== PA5381 Uncharacterized protein, Pseudomonas aeruginosa ==

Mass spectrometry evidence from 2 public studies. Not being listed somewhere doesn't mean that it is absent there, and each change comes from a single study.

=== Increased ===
10 µM D3 vs DMSO [Pseudomonas aeruginosa PAO1 cells]: 2.5× (n=4)

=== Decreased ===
oxaborole-resistant mutant 5 vs wild type [Pseudomonas aeruginosa cultured in LB medium to early stationary phase]: 1.7× (n=4)
oxaborole-resistant mutant 7 vs wild type [Pseudomonas aeruginosa cultured in LB medium to early stationary phase]: 1.9× (n=4)
oxaborole-resistant mutant 10 vs wild type [Pseudomonas aeruginosa cultured in LB medium to early stationary phase]: 2.2× (n=4)
oxaborole-resistant mutant 11 vs wild type [Pseudomonas aeruginosa cultured in LB medium to early stationary phase]: 3.7× (n=4)